# Gallus gallus LAMB3, Uncharacterized protein [F1NLU4]

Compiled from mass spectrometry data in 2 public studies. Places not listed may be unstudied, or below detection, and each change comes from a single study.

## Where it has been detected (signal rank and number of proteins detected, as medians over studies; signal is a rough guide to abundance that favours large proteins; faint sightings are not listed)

bursa of Fabricius (Gallus gallus with Reticuloendotheliosis virus)  rank 1600 of 5600 (1 study)

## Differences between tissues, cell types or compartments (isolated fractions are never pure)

Gallus gallus embryo cells; migrasomes (collagen) vs cell body: 2-fold lower (n=3)
Gallus gallus embryo cells; migrasomes (trypsin) vs cell body: 2.2-fold lower (n=2)